Protein content of leaves from untreated Arabidopsis thaliana Col-0 plants [1-276 of 553]

Leaves were taken from 4-week-old wild-type Col-0 Arabidopsis plants grown at 23 °C and analysed by label-free proteomics. These untreated plants are the baseline for a study of how heat stress and recovery reshape the leaf proteome, and how this depends on the autophagy protein ATG8a. ATG8 proteins decorate autophagosome membranes and help select the cargo that is sent for degradation.

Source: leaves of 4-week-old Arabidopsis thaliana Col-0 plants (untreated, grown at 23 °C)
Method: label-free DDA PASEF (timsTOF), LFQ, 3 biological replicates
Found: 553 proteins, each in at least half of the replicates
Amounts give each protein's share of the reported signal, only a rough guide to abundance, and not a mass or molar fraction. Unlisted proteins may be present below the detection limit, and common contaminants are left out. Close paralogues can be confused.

| Gene | Protein name | Abundance (%) | Detected in |
| --- | --- | --- | --- |
| rbcL | Ribulose bisphosphate carboxylase large chain | 6.4 | 3/3 |
| LHCB1.3 | Chlorophyll a-b binding protein 1, chloroplastic | 4.7 | 3/3 |
| RBCS-3B/RBCS-2B | Ribulose bisphosphate carboxylase small subunit 3B, chloroplastic | 4.2 | 3/3 |
| PSBO1 | Oxygen-evolving enhancer protein 1-1, chloroplastic | 2.6 | 3/3 |
| LHCB5 | Chlorophyll a-b binding protein CP26, chloroplastic | 2.5 | 3/3 |
| GAPB | Glyceraldehyde-3-phosphate dehydrogenase GAPB, chloroplastic | 2.5 | 3/3 |
| psbC | Photosystem II CP43 reaction center protein | 2.3 | 3/3 |
| atpA | ATP synthase subunit alpha, chloroplastic | 2 | 3/3 |
| RCA | Ribulose bisphosphate carboxylase/oxygenase activase, chloroplastic | 2 | 3/3 |
| atpB | ATP synthase subunit beta, chloroplastic | 1.8 | 3/3 |
| psaD1 | Photosystem I reaction center subunit II-1, chloroplastic | 1.7 | 3/3 |
| PSAL | Photosystem I reaction center subunit XI, chloroplastic | 1.6 | 3/3 |
| PSAN | Photosystem I reaction center subunit N, chloroplastic | 1.6 | 3/3 |
| PSBQ1 | Oxygen-evolving enhancer protein 3-1, chloroplastic | 1.6 | 3/3 |
| BCA2 | Beta carbonic anhydrase 2, chloroplastic | 1.5 | 3/3 |
| FBA2 | Fructose-bisphosphate aldolase 2, chloroplastic | 1.4 | 3/3 |
| RBCS-1A | Ribulose bisphosphate carboxylase small subunit 1A, chloroplastic | 1.4 | 3/3 |
| PSAE1 | Photosystem I reaction center subunit IV A, chloroplastic | 1.4 | 3/3 |
| psaB | Photosystem I P700 chlorophyll a apoprotein A2 | 1.3 | 3/3 |
| AXX17_At1g16590 | Chlorophyll a-b binding protein, chloroplastic | 1.3 | 3/3 |
| PGK1 | Phosphoglycerate kinase 1, chloroplastic | 1.3 | 3/3 |
| psbD | Photosystem II D2 protein | 1.3 | 3/3 |
| LHCB4.1 | Chlorophyll a-b binding protein CP29.1, chloroplastic | 1.2 | 3/3 |
| PSBQ2 | Oxygen-evolving enhancer protein 3-2, chloroplastic | 1.1 | 3/3 |
| PSBP1 | Oxygen-evolving enhancer protein 2-1, chloroplastic | 1.1 | 3/3 |
| At1g13930 | Nodulin-related protein 2 | 0.9 | 3/3 |
| psbE | Cytochrome b559 subunit alpha | 0.88 | 3/3 |
| LHCB4.2 | Chlorophyll a-b binding protein CP29.2, chloroplastic | 0.85 | 3/3 |
| TKL-1 | Transketolase-1, chloroplastic | 0.82 | 3/3 |
| FBA1 | Fructose-bisphosphate aldolase 1, chloroplastic | 0.74 | 3/3 |
| A2/A4/A3/… | Elongation factor 1-alpha 2 | 0.73 | 3/3 |
| PSBO2 | Oxygen-evolving enhancer protein 1-2, chloroplastic | 0.71 | 3/3 |
| ESM1 | GDSL esterase/lipase ESM1 | 0.59 | 3/3 |
| TGG1 | Myrosinase 1 | 0.55 | 3/3 |
| KIN2 | Stress-induced protein KIN2 | 0.5 | 3/3 |
| psaA | Photosystem I P700 chlorophyll a apoprotein A1 | 0.5 | 3/3 |
| petA | Cytochrome f | 0.5 | 3/3 |
| GLN2 | Glutamine synthetase, chloroplastic/mitochondrial | 0.46 | 3/3 |
| PSBS | Photosystem II 22 kDa protein, chloroplastic | 0.46 | 3/3 |
| GLO2/GLO1 | Glycolate oxidase 2 | 0.46 | 3/3 |
| GAPC1 | Glyceraldehyde-3-phosphate dehydrogenase GAPC1, cytosolic | 0.45 | 3/3 |
| psbH | Photosystem II reaction center protein H | 0.44 | 3/3 |
| ATPC1 | ATP synthase gamma chain 1, chloroplastic | 0.44 | 3/3 |
| LTP1 | Non-specific lipid-transfer protein 1 | 0.44 | 3/3 |
| At2g10940 | AAI domain-containing protein | 0.39 | 3/3 |
| At3g55800 | Sedoheptulose-1,7-bisphosphatase, chloroplastic | 0.38 | 3/3 |
| CPN60B1/CPN60B3 | Chaperonin 60 subunit beta 1, chloroplastic | 0.38 | 3/3 |
| BCA1 | Beta carbonic anhydrase 1, chloroplastic | 0.37 | 3/3 |
| PDE334 | AT4g32260/F10M6_100 | 0.37 | 3/3 |
| CPN20 | 20 kDa chaperonin, chloroplastic | 0.36 | 3/3 |
| TUFA | Elongation factor Tu, chloroplastic | 0.35 | 3/3 |
| psbB | Photosystem II CP47 reaction center protein | 0.34 | 3/3 |
| CYP20-3 | Peptidyl-prolyl cis-trans isomerase CYP20-3, chloroplastic | 0.33 | 3/3 |
| psaC | Photosystem I iron-sulfur center | 0.33 | 3/3 |
| ACT8/ACT2 | Actin-8 | 0.33 | 3/3 |
| LHCA4 | Chlorophyll a-b binding protein 4, chloroplastic | 0.33 | 3/3 |
| SHM1 | Serine hydroxymethyltransferase 1, mitochondrial | 0.33 | 3/3 |
| At1g32060 | Phosphoribulokinase, chloroplastic | 0.32 | 3/3 |
| GDCST | Aminomethyltransferase, mitochondrial | 0.31 | 3/3 |
| psbA | Photosystem II protein D1 | 0.31 | 3/3 |
| LFNR1 | Ferredoxin--NADP reductase, leaf isozyme 1, chloroplastic | 0.3 | 3/3 |
| CP29B | RNA-binding protein CP29B, chloroplastic | 0.29 | 3/3 |
| RPS27AB/RPS27AC/UBQ3 | Ubiquitin-ribosomal protein eS31y fusion protein | 0.28 | 3/3 |
| LHCA3 | Photosystem I chlorophyll a/b-binding protein 3-1, chloroplastic | 0.27 | 3/3 |
| PSAG | Photosystem I reaction center subunit V, chloroplastic | 0.27 | 2/3 |
| BAS1 | 2-Cys peroxiredoxin BAS1, chloroplastic | 0.27 | 3/3 |
| GLU1 | Ferredoxin-dependent glutamate synthase 1, chloroplastic/mitochondrial | 0.26 | 3/3 |
| CAS | Calcium sensing receptor, chloroplastic | 0.26 | 3/3 |
| CTIMC | Triosephosphate isomerase, cytosolic | 0.26 | 3/3 |
| F13I12.120 | Thylakoid soluble phosphoprotein | 0.26 | 3/3 |
| PIP1-1 | Aquaporin PIP1-1 | 0.26 | 3/3 |
| PMDH2 | Malate dehydrogenase 2, peroxisomal | 0.26 | 3/3 |
| RPL12C/RPL12A | Large ribosomal subunit protein bL12cx | 0.25 | 3/3 |
| MS1 | 5-methyltetrahydropteroyltriglutamate--homocysteine methyltransferase 1 | 0.25 | 3/3 |
| At4g23670 | Bet_v_1 domain-containing protein | 0.23 | 3/3 |
| GLDP1 | Glycine dehydrogenase (decarboxylating) 1, mitochondrial | 0.23 | 3/3 |
| MDH1/MDH2 | Malate dehydrogenase 1, cytoplasmic | 0.22 | 3/3 |
| RBG8 | Glycine-rich RNA-binding protein 8 | 0.22 | 3/3 |
| PSAH1/PSAH2 | Photosystem I reaction center subunit VI-1, chloroplastic | 0.22 | 3/3 |
| LFNR2 | Ferredoxin--NADP reductase, leaf isozyme 2, chloroplastic | 0.22 | 3/3 |
| CPN60A1 | Chaperonin 60 subunit alpha 1, chloroplastic | 0.22 | 3/3 |
| PRXQ | Peroxiredoxin Q, chloroplastic | 0.21 | 3/3 |
| At1g03680 | Thioredoxin M1, chloroplastic | 0.21 | 3/3 |
| atpE | ATP synthase epsilon chain, chloroplastic | 0.21 | 3/3 |
| ATPD | ATP synthase subunit delta, chloroplastic | 0.21 | 3/3 |
| HSP70-1/HSP70-2/HSP70-18 | Heat shock 70 kDa protein 1 | 0.2 | 3/3 |
| COR15B | Protein COLD-REGULATED 15B, chloroplastic | 0.2 | 3/3 |
| At1g54780 | UPF0603 protein At1g54780, chloroplastic | 0.2 | 3/3 |
| FBA5 | Fructose-bisphosphate aldolase 5, cytosolic | 0.2 | 3/3 |
| HSP70-6 | Heat shock 70 kDa protein 6, chloroplastic | 0.2 | 3/3 |
| Lhb1B1 | Chlorophyll a-b binding protein, chloroplastic | 0.19 | 3/3 |
| PCAP1 | Plasma membrane-associated cation-binding protein 1 | 0.19 | 3/3 |
| PGLP1B/PGLP1A | Phosphoglycolate phosphatase 1B, chloroplastic | 0.19 | 3/3 |
| HPR | Glycerate dehydrogenase HPR, peroxisomal | 0.19 | 3/3 |
| PSB27-1 | Photosystem II repair protein PSB27-H1, chloroplastic | 0.19 | 3/3 |
| GAPA1 | Glyceraldehyde-3-phosphate dehydrogenase GAPA1, chloroplastic | 0.19 | 3/3 |
| CP31A | 31 kDa ribonucleoprotein, chloroplastic | 0.18 | 3/3 |
| PSAF | Photosystem I reaction center subunit III, chloroplastic | 0.18 | 3/3 |
| PATL1 | Patellin-1 | 0.18 | 3/3 |
| atpF | ATP synthase subunit b, chloroplastic | 0.18 | 3/3 |
| CLPC1/CLPC2 | Chaperone protein ClpC1, chloroplastic | 0.18 | 3/3 |
| PORB/PORA | Protochlorophyllide reductase B, chloroplastic | 0.18 | 3/3 |
| RPS14A | Small ribosomal subunit protein uS11z | 0.17 | 3/3 |
| SAHH1 | Adenosylhomocysteinase 1 | 0.17 | 3/3 |
| COR15A | Protein COLD-REGULATED 15A, chloroplastic | 0.17 | 3/3 |
| RPL6 | Large ribosomal subunit protein uL6c | 0.16 | 3/3 |
| FTSH2 | ATP-dependent zinc metalloprotease FTSH 2, chloroplastic | 0.16 | 3/3 |
| CAT2 | Catalase-2 | 0.16 | 3/3 |
| At3g15360 | Thioredoxin M4, chloroplastic | 0.16 | 3/3 |
| PTAC16 | Protein PLASTID TRANSCRIPTIONALLY ACTIVE 16, chloroplastic | 0.15 | 3/3 |
| GGAT1 | Glutamate--glyoxylate aminotransferase 1 | 0.15 | 3/3 |
| CSP41B | Chloroplast stem-loop binding protein of 41 kDa b, chloroplastic | 0.15 | 3/3 |
| CP12-1 | Calvin cycle protein CP12-1, chloroplastic | 0.14 | 3/3 |
| TUBA4/TUBA6/TUBA2 | Tubulin alpha-4 chain | 0.14 | 3/3 |
| At5g08690/At5g08670/At5g08680 | ATP synthase subunit beta-2, mitochondrial | 0.14 | 3/3 |
| RPL15 | Large ribosomal subunit protein uL15c | 0.14 | 3/3 |
| PSRP2 | Small ribosomal subunit protein cS22 | 0.14 | 3/3 |
| RBG7 | Glycine-rich RNA-binding protein 7 | 0.14 | 3/3 |
| CCH | Copper transport protein CCH | 0.14 | 3/3 |
| VHA-A | V-type proton ATPase catalytic subunit A | 0.14 | 3/3 |
| GSA2 | Glutamate-1-semialdehyde 2,1-aminomutase 2, chloroplastic | 0.14 | 3/3 |
| TRXM2 | Thioredoxin M2, chloroplastic | 0.13 | 3/3 |
| FTSH5 | ATP-dependent zinc metalloprotease FTSH 5, chloroplastic | 0.13 | 3/3 |
| THF1 | Protein THYLAKOID FORMATION 1, chloroplastic | 0.13 | 3/3 |
| CURT1A | Protein CURVATURE THYLAKOID 1A, chloroplastic | 0.13 | 3/3 |
| RPL3A | Large ribosomal subunit protein uL3c | 0.13 | 3/3 |
| GLYK | D-glycerate 3-kinase, chloroplastic | 0.13 | 3/3 |
| NDK1 | Nucleoside diphosphate kinase 1 | 0.13 | 3/3 |
| RPL12B/RPL12C/RPL12A | Large ribosomal subunit protein uL11y | 0.12 | 3/3 |
| rps5 | Small ribosomal subunit protein uS5c | 0.12 | 3/3 |
| THI1 | Thiamine thiazole synthase, chloroplastic | 0.12 | 3/3 |
| FBA8 | Fructose-bisphosphate aldolase 8, cytosolic | 0.12 | 3/3 |
| PRXIIE | Peroxiredoxin-2E, chloroplastic | 0.12 | 3/3 |
| At1g53240/At3g15020 | Malate dehydrogenase 1, mitochondrial | 0.12 | 3/3 |
| PSB33 | Rieske (2Fe-2S) domain-containing protein | 0.12 | 3/3 |
| RPS20A | Small ribosomal subunit protein uS10z/uS10x | 0.12 | 3/3 |
| PSAE2 | Photosystem I reaction center subunit IV B, chloroplastic | 0.12 | 3/3 |
| AVP1 | Pyrophosphate-energized vacuolar membrane proton pump 1 | 0.11 | 3/3 |
| rps7-A | Small ribosomal subunit protein uS7cz/uS7cy | 0.11 | 3/3 |
| At1g09310 | T31J12.3 protein | 0.11 | 3/3 |
| AOR | NADPH-dependent alkenal/one oxidoreductase, chloroplastic | 0.11 | 3/3 |
| PORC | Protochlorophyllide reductase C, chloroplastic | 0.11 | 3/3 |
| RPL23AB/RPL23AA | Large ribosomal subunit protein uL23y | 0.11 | 3/3 |
| RPS1 | Small ribosomal subunit protein bS1c | 0.11 | 3/3 |
| GAPA2 | Glyceraldehyde-3-phosphate dehydrogenase GAPA2, chloroplastic | 0.11 | 3/3 |
| RPL14B | Large ribosomal subunit protein eL14y | 0.11 | 3/3 |
| RPL5 | Large ribosomal subunit protein uL5c | 0.11 | 3/3 |
| PPC2 | Phosphoenolpyruvate carboxylase 2 | 0.1 | 3/3 |
| At5g11420 | BIIDXI-like protein At5g11420 | 0.1 | 3/3 |
| RPS20 | Small ribosomal subunit protein bS20c | 0.1 | 3/3 |
| At5g27670 | Probable histone H2A.5 | 0.1 | 3/3 |
| GSTF10 | Glutathione S-transferase F10 | 0.1 | 3/3 |
| At4g02530 | Thylakoid lumenal 16.5 kDa protein, chloroplastic | 0.099 | 3/3 |
| LPD1 | Dihydrolipoyl dehydrogenase 1, mitochondrial | 0.099 | 3/3 |
| CYSC1 | Bifunctional L-3-cyanoalanine synthase/cysteine synthase C1, mitochondrial | 0.098 | 3/3 |
| ALDH11A3 | NADP-dependent glyceraldehyde-3-phosphate dehydrogenase | 0.098 | 3/3 |
| CP33 | RNA-binding protein CP33, chloroplastic | 0.097 | 3/3 |
| TL29 | Thylakoid lumenal 29 kDa protein, chloroplastic | 0.096 | 3/3 |
| NIT1 | Nitrilase 1 | 0.096 | 3/3 |
| PME3 | Pectinesterase/pectinesterase inhibitor 3 | 0.096 | 3/3 |
| rps3 | Small ribosomal subunit protein uS3c | 0.096 | 3/3 |
| RPS6A | Small ribosomal subunit protein eS6z | 0.095 | 3/3 |
| PSAK | Photosystem I reaction center subunit psaK, chloroplastic | 0.093 | 2/3 |
| RPL26A | Large ribosomal subunit protein uL24z | 0.093 | 3/3 |
| At5g22880/At2g28720 | Histone H2B.10 | 0.092 | 2/3 |
| RPL11A/RPL11B | Large ribosomal subunit protein uL5z | 0.091 | 3/3 |
| VHA-E1/VHA-E3 | V-type proton ATPase subunit E1 | 0.09 | 3/3 |
| DTC | Mitochondrial dicarboxylate/tricarboxylate transporter DTC | 0.088 | 3/3 |
| RPS15D | Small ribosomal subunit protein uS19x | 0.088 | 3/3 |
| LOS1 | Elongation factor 2 | 0.087 | 3/3 |
| LOX2 | Lipoxygenase 2, chloroplastic | 0.087 | 3/3 |
| ARF2-B | ADP-ribosylation factor 2-B | 0.086 | 3/3 |
| At5g19510 | Elongation factor 1-beta 2 | 0.086 | 3/3 |
| At3g47520 | Malate dehydrogenase, chloroplastic | 0.086 | 3/3 |
| OASB | Cysteine synthase, chloroplastic/chromoplastic | 0.086 | 3/3 |
| RPS26C/RPS26A/RPS26B | Small ribosomal subunit protein eS26x | 0.085 | 3/3 |
| RPL8A/RPL8C | Large ribosomal subunit protein uL2z | 0.085 | 3/3 |
| OEP161 | Outer envelope pore protein 16-1, chloroplastic | 0.084 | 3/3 |
| At1g56190 | Phosphoglycerate kinase 2, chloroplastic | 0.084 | 3/3 |
| RPL18AB/RPL18AD | Large ribosomal subunit protein eL20y | 0.081 | 3/3 |
| APS1 | Glucose-1-phosphate adenylyltransferase small subunit, chloroplastic | 0.081 | 3/3 |
| RPSaA | Small ribosomal subunit protein uS2z | 0.081 | 3/3 |
| RPL6A | Large ribosomal subunit protein eL6z | 0.08 | 3/3 |
| PDX11 | Pyridoxal 5'-phosphate synthase subunit PDX1.1 | 0.079 | 3/3 |
| TIC62 | Protein TIC 62, chloroplastic | 0.078 | 3/3 |
| HEMC | Porphobilinogen deaminase, chloroplastic | 0.077 | 3/3 |
| AT9943_LOCUS23239 | glucose-6-phosphate 1-epimerase | 0.077 | 2/3 |
| PGRL1A | PGR5-like protein 1A, chloroplastic | 0.076 | 3/3 |
| RPL34B/RPL34A/RPL34C | Large ribosomal subunit protein eL34y | 0.075 | 3/3 |
| RPL4 | Large ribosomal subunit protein uL4c | 0.073 | 3/3 |
| GRF3 | 14-3-3-like protein GF14 psi | 0.073 | 3/3 |
| At1g78830 | EP1-like glycoprotein 2 | 0.072 | 3/3 |
| TIF4A-2 | Eukaryotic initiation factor 4A-2 | 0.072 | 3/3 |
| RPS10 | Small ribosomal subunit protein uS10c | 0.072 | 3/3 |
| CSP41A | Chloroplast stem-loop binding protein of 41 kDa a, chloroplastic | 0.072 | 3/3 |
| RPL19A | Large ribosomal subunit protein eL19x | 0.072 | 3/3 |
| At1g70730 | Probable phosphoglucomutase, cytoplasmic 2 | 0.071 | 3/3 |
| GSTF2 | Glutathione S-transferase F2 | 0.071 | 3/3 |
| GRF1 | 14-3-3-like protein GF14 chi | 0.07 | 3/3 |
| MPT3 | Mitochondrial phosphate carrier protein 3, mitochondrial | 0.069 | 3/3 |
| PIP2-1 | Aquaporin PIP2-1 | 0.069 | 3/3 |
| RRF | Ribosome-recycling factor, chloroplastic | 0.069 | 3/3 |
| CPX1/CPX2 | Coproporphyrinogen-III oxidase 1, chloroplastic | 0.068 | 3/3 |
| RPP0B/RPP0C/RPP0A | Large ribosomal subunit protein uL10y | 0.068 | 3/3 |
| rpl14 | Large ribosomal subunit protein uL14c | 0.067 | 3/3 |
| CPEFG | Elongation factor G, chloroplastic | 0.067 | 3/3 |
| FBA6 | Fructose-bisphosphate aldolase 6, cytosolic | 0.067 | 3/3 |
| AHA2 | ATPase 2, plasma membrane-type | 0.067 | 3/3 |
| VHA-G1 | V-type proton ATPase subunit G1 | 0.067 | 3/3 |
| STR4 | Rhodanese-like domain-containing protein 4, chloroplastic | 0.066 | 3/3 |
| At3g61260 | Uncharacterized protein At3g61260 | 0.066 | 3/3 |
| RPL9 | Large ribosomal subunit protein bL9c | 0.065 | 3/3 |
| GRF10 | 14-3-3-like protein GF14 epsilon | 0.065 | 3/3 |
| DHAR3 | Glutathione S-transferase DHAR3, chloroplastic | 0.064 | 3/3 |
| RPS3C/RPS3B/RPS3A | Small ribosomal subunit protein uS3x | 0.064 | 3/3 |
| AKR2A | Ankyrin repeat domain-containing protein 2A | 0.063 | 3/3 |
| GLDP2 | Glycine dehydrogenase (decarboxylating) 2, mitochondrial | 0.063 | 3/3 |
| CICDH | Cytosolic isocitrate dehydrogenase [NADP] | 0.063 | 3/3 |
| VHA-B1/VHA-B3 | V-type proton ATPase subunit B1 | 0.061 | 3/3 |
| ACBP6 | Acyl-CoA-binding domain-containing protein 6 | 0.061 | 3/3 |
| NRP1 | Nodulin-related protein 1 | 0.061 | 3/3 |
| At1g78850 | EP1-like glycoprotein 3 | 0.061 | 3/3 |
| AAC1/AAC3 | ADP,ATP carrier protein 1, mitochondrial | 0.061 | 2/3 |
| SHM4 | Serine hydroxymethyltransferase 4 | 0.061 | 3/3 |
| rps4 | Small ribosomal subunit protein uS4c | 0.06 | 3/3 |
| ARP1 | Large ribosomal subunit protein uL3z | 0.06 | 2/3 |
| AN1_LOCUS22495 | Rubredoxin-like domain-containing protein | 0.06 | 3/3 |
| rpl2-A | Large ribosomal subunit protein uL2cz/uL2cy | 0.059 | 3/3 |
| STIC2 | Nucleoid-associated protein At2g24020, chloroplastic | 0.059 | 3/3 |
| RPS4A/RPS4D/RPS4B | Small ribosomal subunit protein eS4z | 0.059 | 3/3 |
| CYP74A | Allene oxide synthase, chloroplastic | 0.059 | 3/3 |
| PETs | Polyprotein of EF-Ts, chloroplastic | 0.058 | 3/3 |
| MET1 | Protein MET1, chloroplastic | 0.057 | 2/3 |
| LAP1 | Leucine aminopeptidase 1 | 0.057 | 3/3 |
| MOD1 | Enoyl-[acyl-carrier-protein] reductase [NADH], chloroplastic | 0.057 | 2/3 |
| HCF136 | Photosystem II stability/assembly factor HCF136, chloroplastic | 0.057 | 3/3 |
| UGP2 | UTP--glucose-1-phosphate uridylyltransferase 2 | 0.056 | 3/3 |
| At1g57720 | Probable elongation factor 1-gamma 2 | 0.056 | 3/3 |
| RIDA | Reactive Intermediate Deaminase A, chloroplastic | 0.056 | 3/3 |
| PSB28 | Photosystem II reaction center PSB28 protein, chloroplastic | 0.056 | 3/3 |
| FIP | AT5g02160 | 0.056 | 3/3 |
| At2g27730 | Uncharacterized protein At2g27730, mitochondrial | 0.055 | 3/3 |
| PPA6 | Soluble inorganic pyrophosphatase 6, chloroplastic | 0.055 | 2/3 |
| LTA2 | Dihydrolipoyllysine-residue acetyltransferase component 4 of pyruvate dehydrogenase complex, chloroplastic | 0.055 | 3/3 |
| HCF244 | Protein HIGH CHLOROPHYLL FLUORESCENCE PHENOTYPE 244, chloroplastic | 0.055 | 3/3 |
| PREP1 | Presequence protease 1, chloroplastic/mitochondrial | 0.055 | 3/3 |
| TS1 | Threonine synthase 1, chloroplastic | 0.054 | 3/3 |
| RPS13 | Small ribosomal subunit protein uS13c | 0.053 | 3/3 |
| RPL24 | Large ribosomal subunit protein uL24c | 0.053 | 3/3 |
| ENO2 | Bifunctional enolase 2/transcriptional activator | 0.052 | 3/3 |
| At5g38660/MBB18_21 | Uncharacterized protein At5g38660/MBB18_21 | 0.052 | 3/3 |
| RPL1 | Large ribosomal subunit protein uL1c | 0.052 | 2/3 |
| AGT1 | Serine--glyoxylate aminotransferase | 0.052 | 3/3 |
| ERD14 | Dehydrin ERD14 | 0.052 | 3/3 |
| FKBP13 | Peptidyl-prolyl cis-trans isomerase FKBP13, chloroplastic | 0.051 | 2/3 |
| TIG | Trigger factor-like protein TIG, Chloroplastic | 0.051 | 3/3 |
| petC | Cytochrome b6-f complex iron-sulfur subunit, chloroplastic | 0.05 | 2/3 |
| MDAR1 | Monodehydroascorbate reductase 1, peroxisomal | 0.05 | 3/3 |
| CHLI1 | Magnesium-chelatase subunit ChlI-1, chloroplastic | 0.05 | 3/3 |
| CAC3 | Acetyl-coenzyme A carboxylase carboxyl transferase subunit alpha, chloroplastic | 0.049 | 3/3 |
| VIPP1 | Membrane-associated protein VIPP1, chloroplastic | 0.049 | 3/3 |
| At2g44920 | Thylakoid lumenal 15 kDa protein 1, chloroplastic | 0.049 | 3/3 |
| At5g28840 | GDP-mannose 3,5-epimerase | 0.048 | 3/3 |
| rps8 | Small ribosomal subunit protein uS8c | 0.048 | 3/3 |
| ADK1/ADK2 | Adenosine kinase 1 | 0.048 | 3/3 |
| PGMP | Phosphoglucomutase, chloroplastic | 0.047 | 3/3 |
| RPL4A | Large ribosomal subunit protein uL4z | 0.047 | 3/3 |
| RPS9B | Small ribosomal subunit protein uS4z | 0.047 | 3/3 |
| At2g37660 | Uncharacterized protein At2g37660, chloroplastic | 0.046 | 3/3 |
| AN1_LOCUS1742 | Nuclear protein | 0.046 | 3/3 |
| RPL9B | Large ribosomal subunit protein uL6z/uL6y | 0.046 | 2/3 |
| TL17 | Thylakoid lumenal 17.4 kDa protein, chloroplastic | 0.046 | 3/3 |
| METK4/SAM2 | S-adenosylmethionine synthase 4 | 0.046 | 3/3 |
| CHLP | Geranylgeranyl diphosphate reductase, chloroplastic | 0.045 | 3/3 |
| HSP70-3 | Heat shock 70 kDa protein 3 | 0.044 | 3/3 |
| GAD2 | Glutamate decarboxylase 2 | 0.044 | 3/3 |

The most abundant proteins are the photosynthetic machinery: Rubisco large and small subunits, light-harvesting chlorophyll a/b-binding proteins, oxygen-evolving complex subunits and Calvin cycle enzymes. Myrosinase TGG1 and the GDSL lipase ESM1, both tied to glucosinolate defence in Brassicaceae, also rank fairly high.